## Oryza sativa Os07g0190800 Thioredoxin H2-1

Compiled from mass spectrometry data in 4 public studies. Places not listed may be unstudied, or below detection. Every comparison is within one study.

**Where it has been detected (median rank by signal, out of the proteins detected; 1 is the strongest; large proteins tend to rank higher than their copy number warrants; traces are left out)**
* leaf — rank 1700 of 5400 (2 studies, 1200 to 2300)
* seedling — rank 2400 of 4200 (1 study)
* shoot (Oryza sativa with Rhizoctonia solani) — rank 3000 of 4300 (1 study)

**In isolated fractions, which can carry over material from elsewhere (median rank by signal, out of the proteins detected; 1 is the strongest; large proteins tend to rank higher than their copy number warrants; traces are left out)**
* shoot, extracellular vesicles — rank 1100 of 3900 (1 study)